Inosine-5'-monophosphate dehydrogenase 2 (impdh2) in Danio rerio

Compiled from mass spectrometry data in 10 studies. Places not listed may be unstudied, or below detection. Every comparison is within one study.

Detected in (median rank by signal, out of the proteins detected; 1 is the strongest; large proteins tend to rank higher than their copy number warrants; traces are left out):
  atrium  rank 560 of 5300 (1 study)
  ventricle  rank 710 of 5000 (1 study)
  PAC2 cells  rank 990 of 6400 (1 study)
  retina  rank 490 of 1300 (1 study)
  heart  rank 640 of 1200 (1 study)
  liver  rank 1600 of 5200 (1 study)
  embryo  rank 1700 of 5700 (2 studies, 960 to 2500)
  sperm  rank 1600 of 4700 (1 study)
  larva  rank 2000 of 6000 (1 study)
  larval trunk  rank 3100 of 5700 (1 study)

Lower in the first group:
  zebrafish PAC2 embryonic cell line cultured cells; day 28 (late stationary phase) vs day 4 (early exponential phase): 1.7× (n=3)